# Homo sapiens PUS7L (Pseudouridylate synthase PUS7L)

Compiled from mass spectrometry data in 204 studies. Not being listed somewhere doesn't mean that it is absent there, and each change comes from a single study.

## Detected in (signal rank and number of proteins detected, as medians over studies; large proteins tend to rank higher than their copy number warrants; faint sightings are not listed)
- blastocyst  no. 1400 of 5800 (1 study)
- RC-K8 cells  no. 2400 of 7800 (1 study)
- SW1463 cells  no. 2800 of 8600 (1 study)
- PSN1 cells  no. 3000 of 8900 (1 study)
- JJN-3 cells  no. 3000 of 8400 (1 study)
- cultured breast cell line  no. 2800 of 6900 (1 study)
- NALM-6 cells  no. 3000 of 8100 (1 study)
- NCI-H929 cells  no. 3100 of 8500 (1 study)
- AML cells  no. 2600 of 5700 (1 study)
- 22Rv1 cells  no. 2900 of 7300 (1 study)
- MM.1S cells  no. 3000 of 7000 (3 studies, 2200 to 3600)
- K562 cells  no. 3100 of 6900 (16 studies, middle half 2200 to 3700)
- K029A cells  no. 3000 of 6600 (1 study)
- Hs 578T cells  no. 2800 of 5500 (1 study)
- OCI-Ly1 cells  no. 3400 of 7900 (1 study)
- D283 Med cells  no. 3700 of 9600 (1 study)
- renal proximal tubular epithelial cells  no. 3400 of 7500 (1 study)
- SUM159PT cells  no. 3200 of 6800 (2 studies, 3100 to 3400)
- renal proximal tubular epithelial cells (Homo sapiens with BK polyomavirus)  no. 3400 of 7500 (1 study)
- HL-60 cells  no. 2800 of 4800 (2 studies, 2600 to 2900)
- mammary epithelial and breast cancer cell lines  no. 2600 of 4300 (1 study)
- Caco-2 cells  no. 3400 of 7100 (2 studies, 2800 to 4000)
- urothelial cells  no. 3500 of 7500 (1 study)
- urothelial cells (Homo sapiens with BK polyomavirus)  no. 3500 of 7500 (1 study)
- KM12L4a cells  no. 3000 of 5600 (1 study)
- Huh7 cells (Homo sapiens with MERS coronavirus)  no. 3300 of 6900 (1 study)
- lymphoma cell lines  no. 3900 of 9100 (1 study)
- Flp-In T-REx 293 cells  no. 3800 of 8300 (1 study)
- TIG-3 cells  no. 3400 of 6700 (1 study)
- RKO cells  no. 3600 of 7300 (3 studies, 3500 to 3900)
- T-ALL cells  no. 3600 of 7500 (1 study)
- Ramos cells  no. 3500 of 6700 (2 studies, 3000 to 4000)
- MCF-7 cells  no. 3500 of 6600 (9 studies, middle half 2300 to 5300)
- HEK293T cells  no. 3800 of 8000 (10 studies, middle half 3300 to 4200)
- SNU-C5 cells (Homo sapiens with Escherichia coli)  no. 4100 of 9100 (1 study)
- H460 cells  no. 3500 of 6500 (1 study)
- SCaBER cells  no. 3200 of 5400 (1 study)
- LS180 cells  no. 4600 of 11000 (1 study)
- Huh7 cells (Homo sapiens with Severe acute respiratory syndrome coronavirus 2)  no. 3800 of 7600 (1 study)
- Ishikawa cells  no. 3700 of 6800 (1 study)
- Caco-2 cells (Homo sapiens with Severe acute respiratory syndrome coronavirus 2)  no. 3200 of 5200 (3 studies, 2900 to 3900)
- TEX cells  no. 3700 of 6800 (1 study)
- MOLT-4 cells  no. 3500 of 6100 (1 study)
- SNU-C5 cells  no. 4100 of 8000 (1 study)
- U2OS cells  no. 4100 of 8000 (5 studies, 3200 to 4700)
- LNCaP cells  no. 4300 of 8800 (1 study)
- bone marrow mesenchymal stem cells  no. 3900 of 7100 (1 study)
- GP2d cells  no. 3800 of 6700 (1 study)
- KM12 cells  no. 3800 of 6700 (1 study)
- A375 cells  no. 3900 of 7000 (4 studies, 1200 to 5200)
- Huh7 cells  no. 4100 of 7900 (6 studies, 3300 to 5100)
- 293T cells (Homo sapiens with Severe acute respiratory syndrome coronavirus 2)  no. 4100 of 7600 (1 study)
- HFFF-TERT fibroblasts (Homo sapiens with Vaccinia virus)  no. 3600 of 5800 (1 study)
- 293T cells  no. 4100 of 7600 (1 study)
- OVCAR-8 cells  no. 3800 of 6600 (1 study)
- 1321N1 cells  no. 4900 of 11000 (1 study)
- osteosarcoma cells  no. 4000 of 7100 (1 study)
- MOLM-13 cells  no. 3900 of 6600 (2 studies, 2500 to 5200)
- HaCaT cells (Homo sapiens with Human alphaherpesvirus 1)  no. 3600 of 5800 (1 study)
- HFFF-TERT fibroblasts  no. 3600 of 5700 (1 study)
- Flp-In 293 cells  no. 4200 of 7700 (1 study)
- giant cell tumor of bone cells  no. 4100 of 7000 (1 study)
- KM12C cells  no. 4000 of 6800 (1 study)
- HCT116 cells  no. 4400 of 8300 (6 studies, 3800 to 5100)
- Huh7 cells (Homo sapiens with SARS coronavirus)  no. 4000 of 6500 (1 study)
- Jurkat cells  no. 4400 of 8100 (4 studies, 2400 to 5300)
- NB4 cells  no. 3800 of 6000 (1 study)
- SW1990 cells  no. 4200 of 7000 (1 study)
- OVCAR-3 cells  no. 4700 of 8700 (2 studies, 4400 to 4900)
- DLD-1 cells  no. 4700 of 8900 (3 studies, 3000 to 5400)
- EA.hy926 cells  no. 4500 of 7900 (2 studies, 4000 to 5000)
- A549 cells  no. 4600 of 8100 (3 studies, 3600 to 4900)
- granulosa cells  no. 3800 of 5700 (1 study)
- IMR-90 cells  no. 4400 of 7500 (1 study)
- VL-17A cells  no. 4000 of 6100 (1 study)
- LS1034 cells  no. 4600 of 7900 (1 study)
- KM12SM cells  no. 4200 of 6700 (1 study)
- trophectoderm-like cells  no. 4800 of 8600 (1 study)
- SW620 cells  no. 4400 of 7300 (2 studies, 4400 to 4500)
- HCCLM3 cells  no. 4000 of 5800 (1 study)
- SK-MEL-28 cells  no. 5400 of 11000 (1 study)
- UT-7 cells  no. 4000 of 5900 (1 study)
- SW480 cells  no. 4500 of 7400 (4 studies, 3800 to 5100)
- cultured cancer cells  no. 4800 of 8300 (1 study)
- HaCaT cells  no. 4800 of 8400 (3 studies, 3600 to 5300)
- kidney tubular epithelial cells  no. 5100 of 9200 (1 study)
- PLB-985 cells  no. 4100 of 5900 (1 study)
- hTERT RPE-1 cells  no. 4700 of 7800 (2 studies, 3600 to 5800)
- HepG2 cells  no. 4800 of 8000 (10 studies, middle half 4400 to 5100)
- HEK293 cells  no. 4700 of 7700 (15 studies, middle half 4200 to 4900)
- HFFF-TERT fibroblasts (Homo sapiens with human cytomegalovirus)  no. 4600 of 7300 (1 study)
- prostate cancer cells  no. 5300 of 9600 (1 study)
- SH-SY5Y cells  no. 5300 of 9400 (3 studies, 4600 to 6000)
- A549 cells (Homo sapiens with Influenza A virus)  no. 5100 of 8600 (1 study)
- induced pluripotent stem cells  no. 4900 of 8000 (7 studies, 2900 to 5300)
- embryoid bodies  no. 4700 of 7200 (1 study)
- HEK293 Flp-In cells  no. 5100 of 8400 (1 study)
- SNU-423 cells  no. 4500 of 6600 (1 study)
- Merkel cell carcinoma xenograft tumor (Homo sapiens with Mus musculus)  no. 5800 of 11000 (1 study)
- T-REx-293 cells  no. 5300 of 8900 (1 study)
- Calu-3 cells (Homo sapiens with Severe acute respiratory syndrome coronavirus 2)  no. 4800 of 7400 (1 study)
- HMC3 cells  no. 5100 of 8200 (1 study)
- MDA-MB-231 cells  no. 5000 of 7900 (6 studies, 2600 to 6100)
- KCNR cells  no. 5400 of 8700 (1 study)
- HT-29 cells  no. 5500 of 9100 (3 studies, 4400 to 5800)
- 1BR3-hTERT cells  no. 5000 of 7400 (1 study)
- Calu-3 cells  no. 5000 of 7400 (1 study)
- SEM cells  no. 5300 of 8100 (1 study)
- NCI-H1568 cells  no. 4900 of 7200 (1 study)
- iPSC-derived cardiomyocytes  no. 5400 of 8600 (2 studies, 3300 to 7600)
- OV81.2 cells  no. 5000 of 7200 (1 study)
- OPM-2 cells  no. 5300 of 8100 (1 study)
- PC-3 cells  no. 5200 of 7600 (3 studies, 5100 to 5200)
- NCI-H660 cells  no. 5800 of 9500 (1 study)
- Mast97 cells  no. 5600 of 8700 (1 study)
- LM2 cells  no. 5200 of 7400 (1 study)
- LP-1 cells  no. 5400 of 8100 (1 study)
- embryonic stem cells  no. 5400 of 8100 (2 studies, 4800 to 6100)
- MAST109 cells  no. 5700 of 8700 (1 study)
- HT-1080 cells  no. 5600 of 8500 (2 studies)
- iPSC-derived dopaminergic neurons  no. 5700 of 8800 (1 study)
- HFFF-TERT fibroblasts (Homo sapiens with Human betaherpesvirus 5)  no. 5400 of 7800 (1 study)
- KYSE-270 cells  no. 5600 of 8300 (1 study)
- SK-MEL-147 cells  no. 5500 of 8000 (1 study)
- MIA PaCa-2 cells  no. 5900 of 8600 (1 study)
- MDA-MB-468 cells  no. 6600 of 11000 (1 study)
- foreskin fibroblasts  no. 6100 of 8800 (1 study)

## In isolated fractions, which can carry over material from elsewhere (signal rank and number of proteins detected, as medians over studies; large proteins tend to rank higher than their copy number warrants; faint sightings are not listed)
- Huh7 cells, cytoplasm  no. 1200 of 5700 (1 study)

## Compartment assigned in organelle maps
- cytosol, including cytoskeleton  HCC827 cells, NCI-H322 cells
- nucleus  NCI-H1975 cells, NCI-H2009 cells

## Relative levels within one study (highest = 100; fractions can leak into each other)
- pleura cancer cell lines 100, haematopoietic and lymphoid cancer cell lines 71, stomach cancer cell lines 64, liver cancer cell lines 61, down to prostate cancer cell lines 35
- SK-BR-3 cells 100, HCC1954 cells 95, LCC2 cells 90, HCC1569 cells 73, down to HCC70 cells 50
- T47D cells 100, CAL-51 cells 87, SUM149PT cells 75, MCF7 cells 62, down to HCC1419 cells 48
- HuH-6 cells 100, Huh7 cells 53, HepG2 cells 47, HuH-1 cells 46, down to SNU-387 cells 12
- Huh-6 cells 100, Huh7 cells 53, HepG2 cells 47, HuH-1 cells 46, down to SNU-387 cells 12

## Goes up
- BRAF-inhibitor-resistant A375R vs parental A375, both DMSO-treated, in BRAF-inhibitor-resistant human A375R melanoma cells selected with PLX4032 vs human A375 melanoma cells: 1.7-fold (n=4)
- EBV infection (2 days) vs uninfected, in primary B cells isolated from human peripheral blood and cultured: 2.2-fold (n=3)
- EBV infection (4 days) vs uninfected, in primary B cells isolated from human peripheral blood and cultured: 2.4-fold (n=3)
- EBV infection (7 days) vs uninfected, in primary B cells isolated from human peripheral blood and cultured: 2.4-fold (n=3)
- EBV infection (14 days) vs uninfected, in primary B cells isolated from human peripheral blood and cultured: 2-fold (n=3)
- EBV infection (28 days) vs uninfected, in primary B cells isolated from human peripheral blood and cultured: 1.6-fold (n=3)
- DAP5 shRNA knockdown vs non-targeting shRNA, in human H9 embryonic stem cells grown on Matrigel after passage on mouse feeder fibroblasts: 2.5-fold (n=4)
- TGFB1 (10 ng/mL, 48 h) vs untreated, in human HCCLM3 hepatocellular carcinoma cells: 2.3-fold (n=3)
- iPSC 201B7 vs parental dermal fibroblasts, in human induced pluripotent stem cells 201B7 vs human dermal fibroblasts HDF1388 in culture: 1.9-fold (n=3)
- erdafitinib-resistant vs parental, in human JMSU1 bladder cancer cells: 1.7-fold (n=3)
- chronic BRAF-inhibitor resistant vs parental, both DMSO-treated, in human K029A melanoma cells: 1.4-fold (n=3)
- large cell neuroendocrine carcinoma vs adenocarcinoma, in early-stage non-small cell lung cancer tumours: 1.5-fold (n=10)
- 5 uM brequinar (7 days) vs DMSO, in human PaTu-8902 pancreatic cancer cells: 1.4-fold (n=3)
- signet ring carcinoma cells vs non-cancerous epithelial cells, in laser-microdissected cells from formalin-fixed prostate tissue of a patient with signet ring cell carcinoma: quantified only in signet ring cells (n=3)

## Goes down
- 6 Gy irradiation (48 h) vs untreated, in PBRM1 knockout cells, in human 1BR3-hTERT immortalized fibroblasts: 1.6-fold (n=2)
- gefitinib (48 h) vs untreated, both with control siRNA, in human A431 epidermoid carcinoma cells: 1.4-fold (n=3)
- embryoid bodies vs iPSCs, in embryoid bodies differentiated from human hi12 iPSCs vs human hi12 induced pluripotent stem cells: 1.4-fold (n=3)
- polychromatophilic stage vs late basophilic stage, in FACS-sorted erythroid cells from in vitro differentiation of human CD34+ hematopoietic stem and progenitor cells: 2.2-fold (n=4)
- indisulam (24 h) vs DMSO, in human HCT116 cells: 2.2-fold (n=6)
- chronic heat stress 39 °C for 4 days vs 37 °C, wild type, in human HEK293T cells: 1.6-fold (n=3)
- chronic heat stress 39 °C for 1 day vs 37 °C, Hsp90α knockout, in human HEK293T cells: 2-fold (n=3)
- chronic heat stress 39 °C for 4 days vs 37 °C, Hsp90α knockout, in human HEK293T cells: 2.2-fold (n=3)
- chronic heat stress 39 °C for 1 day vs 37 °C, Hsp90β knockout, in human HEK293T cells: 1.6-fold (n=3)
- chronic heat stress 39 °C for 4 days vs 37 °C, Hsp90β knockout, in human HEK293T cells: 1.9-fold (n=3)
- DMAG-17 (3 days) vs untreated, in proliferative early-passage human IMR90 lung fibroblasts: 1.6-fold (n=3)
- serum starvation (0.01% FBS, 1 day) vs complete medium, in proliferative early-passage human IMR90 lung fibroblasts: 1.5-fold (n=3)
- day 2 vs day 0 of neuronal differentiation, in H9 human embryonic stem cells differentiating into induced neurons by NGN2 induction: 1.3-fold (n=2)
- day 4 vs day 0 of neuronal differentiation, in H9 human embryonic stem cells differentiating into induced neurons by NGN2 induction: 1.9-fold (n=2)
- day 6 vs day 0 of neuronal differentiation, in H9 human embryonic stem cells differentiating into induced neurons by NGN2 induction: 2-fold (n=2)
- day 8 vs day 0 of neuronal differentiation, in H9 human embryonic stem cells differentiating into induced neurons by NGN2 induction: 2.2-fold (n=2); this study has 4 more such comparisons
- day 7 of neuronal induction vs undifferentiated iPSCs, in human iPSC-derived cells carrying doxycycline-inducible NGN2, cultured feeder-free: quantified only in iPSC (n=3)
- day 14 of neuronal induction vs undifferentiated iPSCs, in human iPSC-derived cells carrying doxycycline-inducible NGN2, cultured feeder-free: 2.5-fold (n=3)
- day 60 vs day 5 of maturation, wild type, in human iPSC-derived cardiomyocytes: quantified only in WT day 5 (n=3)
- day 60 vs day 5 of maturation, cTnC D65A mutant, in human iPSC-derived cardiomyocytes: quantified only in D65A day 5 (n=3)
- day 17 of differentiation vs day 0, in human induced pluripotent stem cells differentiated into keratinocytes in culture: 4-fold (n=5)
- day 3 of neuronal differentiation vs undifferentiated iPSCs, in human KOLF2.1J iPSCs differentiated into neurons in culture: 1.8-fold (n=5)
- day 7 of neuronal differentiation vs undifferentiated iPSCs, in human KOLF2.1J iPSCs differentiated into neurons in culture: 7-fold (n=5)
- day 10 of neuronal differentiation vs undifferentiated iPSCs, in human KOLF2.1J iPSCs differentiated into neurons in culture: 6-fold (n=5)
- day 14 of neuronal differentiation vs undifferentiated iPSCs, in human KOLF2.1J iPSCs differentiated into neurons in culture: 5.7-fold (n=5)
- day 21 of neuronal differentiation vs undifferentiated iPSCs, in human KOLF2.1J iPSCs differentiated into neurons in culture: 8.5-fold (n=5)
- day 3 vs day 0 of doxycycline-induced NGN3 differentiation, in human NGN3-inducible iPSC-derived neurons (NGN3m line) differentiated in culture: 1.7-fold (n=3)
- day 7 of differentiation vs day 0 iPSCs, in human Ff-I01 iPSCs differentiated into hepatocyte-like cells in 2D culture: 1.6-fold (n=3)
- day 9 of differentiation vs day 0 iPSCs, in human Ff-I01 iPSCs differentiated into hepatocyte-like cells in 2D culture: 1.6-fold (n=3)
- day 13 of differentiation vs day 0 iPSCs, in human Ff-I01 iPSCs differentiated into hepatocyte-like cells in 2D culture: 1.8-fold (n=3)
- day 17 of differentiation vs day 0 iPSCs, in human Ff-I01 iPSCs differentiated into hepatocyte-like cells in 2D culture: 4.6-fold (n=2)
- day 21 of differentiation vs day 0 iPSCs, in human Ff-I01 iPSCs differentiated into hepatocyte-like cells in 2D culture: 2.4-fold (n=3)
- PMA vs untreated, in SNORD98-inactivated cells, in human K562 cells with SNORD98 gene inactivated: quantified only in SNORD98 KO untreated (n=4)
- differentiation day 1 (24 h) vs proliferating myoblasts (day -1), in immortalized human KM155C25 skeletal muscle satellite cells: 1.7-fold (n=3)
- compound T (48 h) vs DMSO, in human LNCaP cells: 1.9-fold (n=3)
- day 15 of differentiation vs day 0, wild type, in human LUHMES cells differentiated towards neurons in culture: quantified only in WT day 0 (n=3)
- palbociclib (7 days) vs DMSO, in serum-containing medium, in human MDA-MB-231 breast cancer cells: 1.7-fold (n=2)
- palbociclib (7 days) vs DMSO, serum-free medium for the last 24 h, in human MDA-MB-231 breast cancer cells: 1.4-fold (n=3)
- E14 (1 µM, 18 h) vs DMSO, in human MM.1S multiple myeloma cells: 1.5-fold (n=4)
- crenolanib plus HPI-1 combination vs DMSO control, in human MOLM-14 acute myeloid leukemia cells: 1.5-fold (n=3)
- IFN-γ (48 h) vs no IFN-γ, both with negative control siRNA, in human NCI-H1944 lung adenocarcinoma cells: 1.4-fold (n=3)
- IFN-γ (48 h) vs no IFN-γ, both with PTP4A1 siRNA, in human NCI-H1944 lung adenocarcinoma cells: 1.6-fold (n=3)
- MEK inhibitor (72 h) vs DMSO, in human high-grade serous ovarian cancer cells: quantified only in DMSO (n=3)
- day 3 vs day 0 of neuronal induction, 2D culture, in human ReNcell neural stem cells differentiated into neurons: 1.7-fold (n=2)
- day 8 vs day 0 of neuronal induction, 2D culture, in human ReNcell neural stem cells differentiated into neurons: 1.7-fold (n=2)
- day 18 vs day 0 of neuronal induction, 2D culture, in human ReNcell neural stem cells differentiated into neurons: 1.4-fold (n=2)
- differentiation for 10 days vs undifferentiated, wild type, in human SH-SY5Y neuroblastoma cells: 1.9-fold (n=3)
- acidic pH 6.4 vs pH 7.4, both in hypoxia, in human SW1222 colorectal cancer cells: 1.5-fold (n=3)

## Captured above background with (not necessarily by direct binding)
- One-STrEP-LGP2 pull-down vs One-STrEP-Cherry pull-down, in Strep-tag pull-downs from human HEK293 cells: quantified only in LGP2 bait (n=3)
- AMP-Rlig1 pull-down vs bead control, menadione-treated cells, in pull-downs with recombinant AMP-Rlig1 from lysates of human HEK293 Rlig1-knockout cells vs pull-downs with beads alone from lysates of human HEK293 Rlig1-knockout cells: 37-fold (n=3)
- K57A-Rlig1 pull-down vs bead control, menadione-treated cells, in pull-downs with recombinant K57A-Rlig1 from lysates of human HEK293 Rlig1-knockout cells vs pull-downs with beads alone from lysates of human HEK293 Rlig1-knockout cells: 48-fold (n=3)

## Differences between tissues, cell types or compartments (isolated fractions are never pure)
- nucleus vs cytosol, resting cells, in Homo sapiens CD4+ T cells: 2.2-fold lower (n=3)
- membrane/organelle fraction vs cytosol, resting cells, in Homo sapiens CD4+ T cells: 1.5-fold lower (n=3)
- RKO cells vs iPSCs, in Homo sapiens: 1.3-fold higher (n=3)

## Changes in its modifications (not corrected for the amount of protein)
- S293 phosphorylation (Q9H0K6): 30 min anti-IgM stimulation vs unstimulated, both with DMSO solvent, in human BL-2 Burkitt lymphoma cells: 1.7-fold higher (n=2)